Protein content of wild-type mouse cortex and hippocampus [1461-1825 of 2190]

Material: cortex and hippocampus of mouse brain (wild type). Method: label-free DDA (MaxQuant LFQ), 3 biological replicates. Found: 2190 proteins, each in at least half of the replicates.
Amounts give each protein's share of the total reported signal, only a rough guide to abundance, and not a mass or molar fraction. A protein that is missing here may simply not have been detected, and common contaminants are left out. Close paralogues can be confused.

Dync1li2 (Cytoplasmic dynein 1 light intermediate chain 2): 31 ppm; Timm44 (Mitochondrial import inner membrane translocase subunit TIM44): 31 ppm; Sptb (Spectrin beta chain, erythrocytic): 31 ppm; Prrt3 (Proline-rich transmembrane protein 3): 31 ppm; Numbl (Numb-like protein): 31 ppm; Timm50 (Mitochondrial import inner membrane translocase subunit TIM50): 31 ppm; Fubp1 (Far upstream element-binding protein 1): 31 ppm; Eif4g1 (Eukaryotic translation initiation factor 4 gamma 1): 31 ppm; Wipf3 (WAS/WASL-interacting protein family member 3): 31 ppm.
Ruvbl1 (RuvB-like 1): 31 ppm; Mrrf (Ribosome-recycling factor, mitochondrial): 31 ppm; Camkk1 (Calcium/calmodulin-dependent protein kinase kinase 1): 31 ppm; Fahd2a (Oxaloacetate tautomerase Fahd2a, mitochondrial): 31 ppm; Stxbp5 (Syntaxin-binding protein 5): 31 ppm; Epha4 (Ephrin type-A receptor 4): 30 ppm; Rab11fip5 (Rab11 family-interacting protein 5): 30 ppm; Tnks1bp1 (182 kDa tankyrase-1-binding protein): 30 ppm; Sri (Sorcin): 30 ppm.
Nmt1 (Glycylpeptide N-tetradecanoyltransferase 1): 30 ppm; Nnt (NAD(P) transhydrogenase, mitochondrial): 30 ppm; Pycr3 (Pyrroline-5-carboxylate reductase 3): 30 ppm; Mars1 (Methionine--tRNA ligase, cytoplasmic): 30 ppm; Snrpd3 (Small nuclear ribonucleoprotein Sm D3): 30 ppm; Brsk1 (Serine/threonine-protein kinase BRSK1): 30 ppm; Tspan7 (Tetraspanin-7): 30 ppm; Ubxn6 (UBX domain-containing protein 6): 30 ppm; Dctn4 (Dynactin subunit 4): 30 ppm.
Prep (Prolyl endopeptidase): 30 ppm; Cpne1 (Copine-1): 30 ppm; Rap2b (Ras-related protein Rap-2b): 30 ppm; Prpf19 (Pre-mRNA-processing factor 19): 29 ppm; Cpne4 (Copine-4): 29 ppm; Scg2 (Secretogranin-2): 29 ppm; Dhx15 (ATP-dependent RNA helicase DHX15): 29 ppm; Igsf21 (Immunoglobulin superfamily member 21): 29 ppm; Necab2 (N-terminal EF-hand calcium-binding protein 2): 29 ppm.
Sgtb (Small glutamine-rich tetratricopeptide repeat-containing protein beta): 29 ppm; Eif2s3x/Eif2s3y (Eukaryotic translation initiation factor 2 subunit 3, X-linked): 29 ppm; Tpd52 (Tumor protein D52): 29 ppm; Fkbp4 (Peptidyl-prolyl cis-trans isomerase FKBP4): 29 ppm; Ppp1r11 (E3 ubiquitin-protein ligase PPP1R11): 29 ppm; Cbr3 (Carbonyl reductase [NADPH] 3): 29 ppm; Trim3 (Tripartite motif-containing protein 3): 29 ppm; Nol3 (Nucleolar protein 3): 29 ppm; Tsfm (Elongation factor Ts, mitochondrial): 29 ppm.
Ehd1 (EH domain-containing protein 1): 29 ppm; Asah1 (Acid ceramidase): 29 ppm; Hapln4 (Hyaluronan and proteoglycan link protein 4): 29 ppm; Cmas (N-acylneuraminate cytidylyltransferase): 29 ppm; Ccsap (Centriole, cilia and spindle-associated protein): 29 ppm; Trappc3 (Trafficking protein particle complex subunit 3): 29 ppm; Ufc1 (Ubiquitin-fold modifier-conjugating enzyme 1): 28 ppm; Ppp1r1a (Protein phosphatase 1 regulatory subunit 1A): 28 ppm; Nucb1 (Nucleobindin-1): 28 ppm.
H3c1 (Histone H3.1): 28 ppm; Grm5 (Metabotropic glutamate receptor 5): 28 ppm; Psmb2 (Proteasome subunit beta type-2): 28 ppm; Fhl1 (Four and a half LIM domains protein 1): 28 ppm; Mapk10/Mapk9 (Mitogen-activated protein kinase 10): 28 ppm; Cyp46a1 (Cholesterol 24-hydroxylase): 28 ppm; Epm2aip1 (EPM2A-interacting protein 1): 28 ppm; Rpl18a (Large ribosomal subunit protein eL20): 28 ppm; Pitpnm1 (Membrane-associated phosphatidylinositol transfer protein 1): 28 ppm.
Nadk2 (NAD kinase 2, mitochondrial): 28 ppm; Exog (Nuclease EXOG, mitochondrial): 28 ppm; Lrrc47 (Leucine-rich repeat-containing protein 47): 28 ppm; Syt7 (Synaptotagmin-7): 28 ppm; Rnh1 (Ribonuclease inhibitor): 28 ppm; Reep5 (Receptor expression-enhancing protein 5): 28 ppm; Hibadh (3-hydroxyisobutyrate dehydrogenase, mitochondrial): 28 ppm; Ilf3 (Interleukin enhancer-binding factor 3): 28 ppm; Pfas (Phosphoribosylformylglycinamidine synthase): 28 ppm.
Cnksr2 (Connector enhancer of kinase suppressor of ras 2): 27 ppm; Vps45 (Vacuolar protein sorting-associated protein 45): 27 ppm; Enah (Protein enabled homolog): 27 ppm; Glg1 (Golgi apparatus protein 1): 27 ppm; Ephb2 (Ephrin type-B receptor 2): 27 ppm; Arhgap44 (Rho GTPase-activating protein 44): 27 ppm; Snx5 (Sorting nexin-5): 27 ppm; Acadm (Medium-chain specific acyl-CoA dehydrogenase, mitochondrial): 27 ppm; Nae1 (NEDD8-activating enzyme E1 regulatory subunit): 27 ppm.
Nlgn2 (Neuroligin-2): 27 ppm; Dlgap3 (Disks large-associated protein 3): 27 ppm; Sub1 (Activated RNA polymerase II transcriptional coactivator p15): 27 ppm; Cirbp (Cold-inducible RNA-binding protein): 27 ppm; Arl6ip5 (PRA1 family protein 3): 27 ppm, seen in 2 of 3; Vta1 (Vacuolar protein sorting-associated protein VTA1 homolog): 27 ppm; Mark2 (Serine/threonine-protein kinase MARK2): 27 ppm; Astn1 (Astrotactin-1): 26 ppm; Vat1l (Synaptic vesicle membrane protein VAT-1 homolog-like): 26 ppm.
Q8C3W1 (Uncharacterized protein C1orf198 homolog): 26 ppm; Gclc (Glutamate--cysteine ligase catalytic subunit): 26 ppm; Grpel1 (GrpE protein homolog 1, mitochondrial): 26 ppm; Ppp6r2 (Serine/threonine-protein phosphatase 6 regulatory subunit 2): 26 ppm; Cntfr (Ciliary neurotrophic factor receptor subunit alpha): 26 ppm; Sf1 (Splicing factor 1): 26 ppm; Fsd1 (Fibronectin type III and SPRY domain-containing protein 1): 26 ppm; Snx27 (Sorting nexin-27): 26 ppm; Rbx1 (E3 ubiquitin-protein ligase RBX1): 26 ppm.
Gak (Cyclin-G-associated kinase): 26 ppm; Slc44a1 (Choline transporter-like protein 1): 26 ppm; Snrpe (Small nuclear ribonucleoprotein E): 26 ppm; Cox7c (Cytochrome c oxidase subunit 7C, mitochondrial): 26 ppm, seen in 2 of 3; Aplp1 (Amyloid beta precursor like protein 1): 26 ppm; Uba3 (NEDD8-activating enzyme E1 catalytic subunit): 26 ppm; Rimbp2 (RIMS-binding protein 2): 26 ppm; Map6d1 (MAP6 domain-containing protein 1): 26 ppm; Mat2a (S-adenosylmethionine synthase isoform type-2): 26 ppm.
Ubap2l (Ubiquitin-associated protein 2-like): 25 ppm; Wfs1 (Wolframin): 25 ppm; Pck2 (Phosphoenolpyruvate carboxykinase [GTP], mitochondrial): 25 ppm; Rpl27 (Large ribosomal subunit protein eL27): 25 ppm; Hexb (Beta-hexosaminidase subunit beta): 25 ppm; Xpo1 (Exportin-1): 25 ppm; Ptprd (Receptor-type tyrosine-protein phosphatase delta): 25 ppm; Hcn1 (Potassium/sodium hyperpolarization-activated cyclic nucleotide-gated channel 1): 25 ppm; Qki (KH domain-containing RNA-binding protein QKI): 25 ppm.
Acan (Aggrecan core protein): 25 ppm; Cisd3 (CDGSH iron-sulfur domain-containing protein 3, mitochondrial): 25 ppm; Osbpl1a (Oxysterol-binding protein-related protein 1): 25 ppm; Sipa1l1 (Signal-induced proliferation-associated 1-like protein 1): 25 ppm; Snx30 (Sorting nexin-30): 25 ppm; Sez6l2 (Seizure 6-like protein 2): 25 ppm; Cat (Catalase): 25 ppm; Vps26b (Vacuolar protein sorting-associated protein 26B): 25 ppm; Dlgap4 (Disks large-associated protein 4): 24 ppm.
Mdp1 (Magnesium-dependent phosphatase 1): 24 ppm; Ubxn1 (UBX domain-containing protein 1): 24 ppm; Hars1 (Histidine--tRNA ligase, cytoplasmic): 24 ppm; Lrpap1 (Alpha-2-macroglobulin receptor-associated protein): 24 ppm; Mob4 (MOB-like protein phocein): 24 ppm; Pakap (PALM2-AKAP2 fusion protein): 24 ppm; Eif3h (Eukaryotic translation initiation factor 3 subunit H): 24 ppm; Comtd1 (Catechol O-methyltransferase domain-containing protein 1): 24 ppm; Rab6b (Ras-related protein Rab-6B): 24 ppm.
Sik3 (Serine/threonine-protein kinase SIK3): 24 ppm; Tnik (Traf2 and NCK-interacting protein kinase): 24 ppm, seen in 2 of 3; Smpd3 (Sphingomyelin phosphodiesterase 3): 24 ppm; Uba5 (Ubiquitin-like modifier-activating enzyme 5): 24 ppm; Eif2a (Eukaryotic translation initiation factor 2A): 24 ppm; Coro7 (Coronin-7): 24 ppm; Exoc5 (Exocyst complex component 5): 23 ppm; Caprin1 (Caprin-1): 23 ppm; Aldh3a2 (Aldehyde dehydrogenase family 3 member A2): 23 ppm.
Lxn (Latexin): 23 ppm; Apoa2 (Apolipoprotein A-II): 23 ppm; Opalin (Opalin): 23 ppm; Acot9/Acot10 (Acyl-coenzyme A thioesterase 9, mitochondrial): 23 ppm; Btbd17 (BTB/POZ domain-containing protein 17): 23 ppm; Atl2 (Atlastin-2): 23 ppm; Tprg1l (Tumor protein p63-regulated gene 1-like protein): 23 ppm; Ptk2 (Focal adhesion kinase 1): 23 ppm; Htt (Huntingtin): 23 ppm.
Apba1 (Amyloid-beta A4 precursor protein-binding family A member 1): 23 ppm; Arcn1 (Coatomer subunit delta): 23 ppm; Tmed9 (Transmembrane emp24 domain-containing protein 9): 23 ppm; Kars1 (Lysine--tRNA ligase): 23 ppm; Rpl9 (Large ribosomal subunit protein uL6): 23 ppm; Khdrbs3 (KH domain-containing, RNA-binding, signal transduction-associated protein 3): 23 ppm; Myo1d (Unconventional myosin-Id): 23 ppm; Stk39 (STE20/SPS1-related proline-alanine-rich protein kinase): 23 ppm; Vps28 (Vacuolar protein sorting-associated protein 28 homolog): 22 ppm.
Elavl2 (ELAV-like protein 2): 22 ppm; Abi3 (ABI gene family member 3): 22 ppm; Ckap4 (Cytoskeleton-associated protein 4): 22 ppm; Akr1b8 (Aldose reductase-related protein 2): 22 ppm; Snrpd1 (Small nuclear ribonucleoprotein Sm D1): 22 ppm; Arhgap23 (Rho GTPase-activating protein 23): 22 ppm, seen in 2 of 3; Macrod1 (ADP-ribose glycohydrolase MACROD1): 22 ppm; Kcnb1 (Potassium voltage-gated channel subfamily B member 1): 22 ppm; Ppp1r12a (Protein phosphatase 1 regulatory subunit 12A): 22 ppm.
Grin2a (Glutamate receptor ionotropic, NMDA 2A): 22 ppm; Pdcd10 (Programmed cell death protein 10): 22 ppm; Ppp6c (Serine/threonine-protein phosphatase 6 catalytic subunit): 22 ppm; Exoc1 (Exocyst complex component 1): 22 ppm; Cse1l (Exportin-2): 22 ppm; Slk (STE20-like serine/threonine-protein kinase): 22 ppm; Macroh2a2 (Core histone macro-H2A.2): 22 ppm; Eci2 (Enoyl-CoA delta isomerase 2): 22 ppm; Epdr1 (Mammalian ependymin-related protein 1): 22 ppm.
Fam131b (Protein FAM131B): 22 ppm; Tbc1d24 (TBC1 domain family member 24): 22 ppm; Suclg2 (Succinate--CoA ligase [GDP-forming] subunit beta, mitochondrial): 22 ppm; Rps24 (Small ribosomal subunit protein eS24): 22 ppm; Pi4ka (Phosphatidylinositol 4-kinase alpha): 22 ppm; Timm29 (Mitochondrial import inner membrane translocase subunit Tim29): 22 ppm; Ttc7b (Tetratricopeptide repeat protein 7B): 22 ppm; Srrm2 (Serine/arginine repetitive matrix protein 2): 22 ppm; Sh3glb1 (Endophilin-B1): 22 ppm.
Rab8a (Ras-related protein Rab-8A): 22 ppm; Ewsr1 (RNA-binding protein EWS): 21 ppm; Nif3l1 (NIF3-like protein 1): 21 ppm; Eif3b (Eukaryotic translation initiation factor 3 subunit B): 21 ppm; Grcc10 (Protein C10): 21 ppm; Mat2b (Methionine adenosyltransferase 2 subunit beta): 21 ppm; Mccc2 (Methylcrotonoyl-CoA carboxylase beta chain, mitochondrial): 21 ppm; Cyld (Ubiquitin carboxyl-terminal hydrolase CYLD): 21 ppm; Adcy9 (Adenylate cyclase type 9): 21 ppm.
Mccc1 (Methylcrotonoyl-CoA carboxylase subunit alpha, mitochondrial): 21 ppm; Hsd17b12 (Very-long-chain 3-oxoacyl-CoA reductase): 21 ppm; Eif3i (Eukaryotic translation initiation factor 3 subunit I): 21 ppm; Hapln2 (Hyaluronan and proteoglycan link protein 2): 21 ppm, seen in 2 of 3; Nova1 (RNA-binding protein Nova-1): 21 ppm; Cpne5/Cpne9 (Copine-5): 21 ppm; Mark1 (Serine/threonine-protein kinase MARK1): 21 ppm; Mapk8ip3 (C-Jun-amino-terminal kinase-interacting protein 3): 21 ppm; Abhd6 (Monoacylglycerol lipase ABHD6): 21 ppm.
Cnn3 (Calponin-3): 21 ppm; Tomm40 (Mitochondrial import receptor subunit TOM40 homolog): 21 ppm; Txnrd1 (Thioredoxin reductase 1, cytoplasmic): 21 ppm; Dbt (Lipoamide acyltransferase component of branched-chain alpha-keto acid dehydrogenase complex, mitochondrial): 21 ppm; Ndufb2 (NADH dehydrogenase [ubiquinone] 1 beta subcomplex subunit 2, mitochondrial): 21 ppm, seen in 2 of 3; Cops5 (COP9 signalosome complex subunit 5): 21 ppm, seen in 2 of 3; Tcea1 (Transcription elongation factor A protein 1): 21 ppm; Dpp3 (Dipeptidyl peptidase 3): 20 ppm; Ptma (Prothymosin alpha): 20 ppm.
Afdn (Afadin): 20 ppm; Kif5b (Kinesin-1 heavy chain): 20 ppm; Hmga1 (High mobility group protein HMG-I/HMG-Y): 20 ppm, seen in 2 of 3; Myo6 (Unconventional myosin-VI): 20 ppm; Strn (Striatin): 20 ppm; Rrbp1 (Ribosome-binding protein 1): 20 ppm; Nudt2 (Bis(5'-nucleosyl)-tetraphosphatase [asymmetrical]): 20 ppm; Ermn (Ermin): 20 ppm; Faah (Fatty-acid amide hydrolase 1): 20 ppm.
Armc10 (Armadillo repeat-containing protein 10): 20 ppm; Acadvl (Very long-chain specific acyl-CoA dehydrogenase, mitochondrial): 20 ppm, seen in 2 of 3; Pmm1 (Phosphomannomutase 1): 20 ppm; Vti1a (Vesicle transport through interaction with t-SNAREs homolog 1A): 20 ppm; Fbxo41 (F-box only protein 41): 20 ppm; Pfdn5 (Prefoldin subunit 5): 20 ppm, seen in 2 of 3; C1qb (Complement C1q subcomponent subunit B): 20 ppm; Tom1 (Target of Myb1 membrane trafficking protein): 20 ppm; Serpina1e (Alpha-1-antitrypsin 1-5): 20 ppm.
Capns1 (Calpain small subunit 1): 20 ppm; Snrpf (Small nuclear ribonucleoprotein F): 20 ppm; Lingo1 (Leucine-rich repeat and immunoglobulin-like domain-containing nogo receptor-interacting protein 1): 20 ppm; Mecr (Enoyl-[acyl-carrier-protein] reductase, mitochondrial): 19 ppm; Gabbr1 (Gamma-aminobutyric acid type B receptor subunit 1): 19 ppm; Arfgap2 (ADP-ribosylation factor GTPase-activating protein 2): 19 ppm; Rasgrf2 (Ras-specific guanine nucleotide-releasing factor 2): 19 ppm; Serpinb1a/Serpinb1c (Leukocyte elastase inhibitor A): 19 ppm, seen in 2 of 3; Acad9 (Complex I assembly factor ACAD9, mitochondrial): 19 ppm.
Wasl (Actin nucleation-promoting factor WASL): 19 ppm; Crip1 (Cysteine-rich protein 1): 19 ppm, seen in 2 of 3; Rabep1 (Rab GTPase-binding effector protein 1): 19 ppm; Tpp1 (Tripeptidyl-peptidase 1): 19 ppm, seen in 2 of 3; Upf1 (Regulator of nonsense transcripts 1): 19 ppm; Agpat3 (1-acyl-sn-glycerol-3-phosphate acyltransferase gamma): 19 ppm; Anxa3 (Annexin A3): 19 ppm; Oga (Protein O-GlcNAcase): 19 ppm; Gcdh (Glutaryl-CoA dehydrogenase, mitochondrial): 19 ppm.
Plcxd3 (PI-PLC X domain-containing protein 3): 19 ppm; Nampt (Nicotinamide phosphoribosyltransferase): 19 ppm; Psme1 (Proteasome activator complex subunit 1): 19 ppm; Usp15 (Ubiquitin carboxyl-terminal hydrolase 15): 19 ppm; Synj2bp (Synaptojanin-2-binding protein): 19 ppm; Gnb4 (Guanine nucleotide-binding protein subunit beta-4): 19 ppm, seen in 2 of 3; Aip (AH receptor-interacting protein): 19 ppm; Ddi2 (Protein DDI1 homolog 2): 19 ppm; Stk32c (Serine/threonine-protein kinase 32C): 19 ppm.
Wdr48 (WD repeat-containing protein 48): 19 ppm; Dst (Dystonin): 19 ppm, seen in 2 of 3; Tars1 (Threonine--tRNA ligase 1, cytoplasmic): 19 ppm, seen in 2 of 3; Tbcb (Tubulin-folding cofactor B): 19 ppm; Ddah2 (Putative hydrolase DDAH2): 18 ppm; Gatd1 (Glutamine amidotransferase-like class 1 domain-containing protein 1): 18 ppm; Blvrb (Flavin reductase (NADPH)): 18 ppm; Rab4b (Ras-related protein Rab-4B): 18 ppm; Dpy30 (Protein dpy-30 homolog): 18 ppm.
Cntn2 (Contactin-2): 18 ppm; Iscu (Iron-sulfur cluster assembly enzyme ISCU): 18 ppm; Gabrb2/Gabrb3/Gabrb1 (Gamma-aminobutyric acid receptor subunit beta-2): 18 ppm; Eif3g (Eukaryotic translation initiation factor 3 subunit G): 18 ppm; Acyp1 (Acylphosphatase-1): 18 ppm; Pitpnm2 (Membrane-associated phosphatidylinositol transfer protein 2): 18 ppm; Gcsh (Glycine cleavage system H protein, mitochondrial): 18 ppm, seen in 2 of 3; Pfdn6 (Prefoldin subunit 6): 18 ppm; Shroom2 (Protein Shroom2): 18 ppm.
Acyp2 (Acylphosphatase-2): 18 ppm, seen in 2 of 3; Ppif (Peptidyl-prolyl cis-trans isomerase F, mitochondrial): 18 ppm, seen in 2 of 3; Chordc1 (Cysteine and histidine-rich domain-containing protein 1): 18 ppm; Diras1 (GTP-binding protein Di-Ras1): 18 ppm; Hsbp1 (Heat shock factor-binding protein 1): 18 ppm, seen in 2 of 3; Safb (Scaffold attachment factor B1): 18 ppm, seen in 2 of 3; Mpp1 (55 kDa erythrocyte membrane protein): 18 ppm; Rapgef4 (Rap guanine nucleotide exchange factor 4): 18 ppm; Ptpra (Receptor-type tyrosine-protein phosphatase alpha): 18 ppm.
Ilf2 (Interleukin enhancer-binding factor 2): 18 ppm; Fga (Fibrinogen alpha chain): 18 ppm; Gna14 (Guanine nucleotide-binding protein subunit alpha-14): 18 ppm, seen in 2 of 3; Ube2k (Ubiquitin-conjugating enzyme E2 K): 18 ppm; Slc25a25 (Mitochondrial adenyl nucleotide antiporter SLC25A25): 18 ppm; Rnf14 (E3 ubiquitin-protein ligase RNF14): 17 ppm; Cox7a2 (Cytochrome c oxidase subunit 7A2, mitochondrial): 17 ppm; Cacna1e (Voltage-dependent R-type calcium channel subunit alpha-1E): 17 ppm; Rap1gap2 (Rap1 GTPase-activating protein 2): 17 ppm.
Chmp5 (Charged multivesicular body protein 5): 17 ppm; Srsf5 (Serine/arginine-rich splicing factor 5): 17 ppm; Plpbp (Pyridoxal phosphate homeostasis protein): 17 ppm, seen in 2 of 3; Asns (Asparagine synthetase [glutamine-hydrolyzing]): 17 ppm; Creld1 (Protein disulfide isomerase Creld1): 17 ppm; Agfg2 (Arf-GAP domain and FG repeat-containing protein 2): 17 ppm; Ndel1 (Nuclear distribution protein nudE-like 1): 17 ppm; Trap1 (Heat shock protein 75 kDa, mitochondrial): 17 ppm; Ckm (Creatine kinase M-type): 17 ppm, seen in 2 of 3.
Mpp3 (MAGUK p55 subfamily member 3): 17 ppm; Rpn2 (Dolichyl-diphosphooligosaccharide--protein glycosyltransferase subunit 2): 17 ppm; Atxn10 (Ataxin-10): 17 ppm; Map1s (Microtubule-associated protein 1S): 17 ppm, seen in 2 of 3; Exoc2 (Exocyst complex component 2): 17 ppm; Fah (Fumarylacetoacetase): 17 ppm; Chchd4 (Mitochondrial intermembrane space import and assembly protein 40): 17 ppm, seen in 2 of 3; Mlst8 (Target of rapamycin complex subunit LST8): 17 ppm; Tpr (Nucleoprotein TPR): 17 ppm.
S100a13 (Protein S100-A13): 17 ppm; Atat1 (Alpha-tubulin N-acetyltransferase 1): 17 ppm; Dgkz (Diacylglycerol kinase zeta): 17 ppm; Slc7a5 (Large neutral amino acids transporter small subunit 1): 17 ppm, seen in 2 of 3; Cnpy2 (Protein canopy homolog 2): 17 ppm; Ndufaf2 (NADH dehydrogenase [ubiquinone] 1 alpha subcomplex assembly factor 2): 17 ppm; Eif2s2 (Eukaryotic translation initiation factor 2 subunit 2): 16 ppm; Calcoco1 (Calcium-binding and coiled-coil domain-containing protein 1): 16 ppm; Snrpc (U1 small nuclear ribonucleoprotein C): 16 ppm.
Apmap (Adipocyte plasma membrane-associated protein): 16 ppm; Sec61b (Protein transport protein Sec61 subunit beta): 16 ppm; Tiprl (TIP41-like protein): 16 ppm; Srm (Spermidine synthase): 16 ppm; Snrnp70 (U1 small nuclear ribonucleoprotein 70 kDa): 16 ppm; Slc27a1 (Long-chain fatty acid transport protein 1): 16 ppm; Dync1i2 (Cytoplasmic dynein 1 intermediate chain 2): 16 ppm; Opa3 (Optic atrophy 3 protein homolog): 16 ppm; Ttyh3 (Protein tweety homolog 3): 16 ppm.
Exoc4 (Exocyst complex component 4): 16 ppm; Tomm34 (Mitochondrial import receptor subunit TOM34): 16 ppm; Srpk2 (SRSF protein kinase 2): 16 ppm; Ist1 (IST1 homolog): 16 ppm; Rheb (GTP-binding protein Rheb): 16 ppm, seen in 2 of 3; Eif2s1 (Eukaryotic translation initiation factor 2 subunit 1): 16 ppm; Ahsg (Alpha-2-HS-glycoprotein): 16 ppm; Mtfp1 (Mitochondrial fission process protein 1): 16 ppm; Cul2 (Cullin-2): 16 ppm.
Capn5 (Calpain-5): 16 ppm; Kif3b (Kinesin-like protein KIF3B): 16 ppm; Snrpa (U1 small nuclear ribonucleoprotein A): 16 ppm; Naa15 (N-alpha-acetyltransferase 15, NatA auxiliary subunit): 16 ppm; Btbd8 (BTB/POZ domain-containing protein 8): 16 ppm; Ajm1 (Apical junction component 1 homolog): 15 ppm; Snx4 (Sorting nexin-4): 15 ppm, seen in 2 of 3; Vps51 (Vacuolar protein sorting-associated protein 51 homolog): 15 ppm; Nfu1 (NFU1 iron-sulfur cluster scaffold homolog, mitochondrial): 15 ppm, seen in 2 of 3.
Metap2 (Methionine aminopeptidase 2): 15 ppm; Tsg101 (Tumor susceptibility gene 101 protein): 15 ppm; Acad8 (Isobutyryl-CoA dehydrogenase, mitochondrial): 15 ppm; Chmp6 (Charged multivesicular body protein 6): 15 ppm; Ap1m1 (AP-1 complex subunit mu-1): 15 ppm; Fam81a (Protein FAM81A): 15 ppm, seen in 2 of 3; Rars1 (Arginine--tRNA ligase, cytoplasmic): 15 ppm; Tinagl1 (Tubulointerstitial nephritis antigen-like): 15 ppm; Hmgcl (Hydroxymethylglutaryl-CoA lyase, mitochondrial): 15 ppm.
Ctnna1 (Catenin alpha-1): 15 ppm, seen in 2 of 3; Ppm1g (Protein phosphatase 1G): 15 ppm; Dip2b (Disco-interacting protein 2 homolog B): 15 ppm, seen in 2 of 3; Cul5 (Cullin-5): 15 ppm; Celf1 (CUGBP Elav-like family member 1): 15 ppm.